Sus scrofa SRRT – Arsenite-resistance protein 2

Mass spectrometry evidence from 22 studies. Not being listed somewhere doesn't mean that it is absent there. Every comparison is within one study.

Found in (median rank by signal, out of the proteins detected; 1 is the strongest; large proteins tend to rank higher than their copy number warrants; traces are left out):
endometrium  #330 of 5100 (1 study)
granulosa cells  #360 of 3700 (2 studies, 160 to 550)
peripheral blood mononuclear cells  #360 of 2800 (1 study)
anterior pituitary cells  #1000 of 6400 (1 study)
pancreatic ductal organoids  #1200 of 8300 (1 study)
cecum  #800 of 3500 (1 study)
airway leukocytes  #720 of 2400 (1 study)
distal colon  #860 of 3200 (1 study)
pituitary gland  #1200 of 6400 (1 study)
IPEC-J2 cells (Sus scrofa with Salmonella enterica)  #720 of 2100 (1 study)
lung upper lobe  #900 of 2900 (1 study)
lung  #1100 of 4600 (1 study)
pancreas  #1400 of 6500 (2 studies, 1200 to 1500)
lung lower lobe  #960 of 3200 (1 study)
IPEC-J2 cells  #770 of 2000 (1 study)
jejunum  #1000 of 3500 (1 study)
ileum  #1100 of 3300 (1 study)
left ventricle  #1400 of 5000 (1 study)
liver  #1400 of 5600 (1 study)
lung  #1300 of 4200 (2 studies, 480 to 2000)
right ventricle  #1400 of 5000 (1 study)
right atrium  #1500 of 5200 (1 study)
left atrium  #1500 of 5200 (1 study)
kidney  #1300 of 3300 (1 study)
duodenum  #1400 of 3500 (1 study)
breast  #1200 of 2200 (1 study)
longissimus dorsi muscle  #2000 of 5100 (1 study)
stomach fundus  #1500 of 2400 (1 study)
proximal colon  #1800 of 3500 (1 study)
stomach pylorus  #1800 of 3000 (1 study)
heart left ventricle  #2100 of 3500 (1 study)
cerebral cortex  #2400 of 4600 (1 study)
caudate nucleus  #2500 of 5100 (1 study)

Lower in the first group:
longissimus dorsi muscle of large-body Lijiang pigs; 6 months vs 0 months old, large-body Lijiang pigs: 2.3× (n=3)
longissimus dorsi muscle of small-body Lijiang pigs; 6 months vs 0 months old, small-body Lijiang pigs: 1.7× (n=3)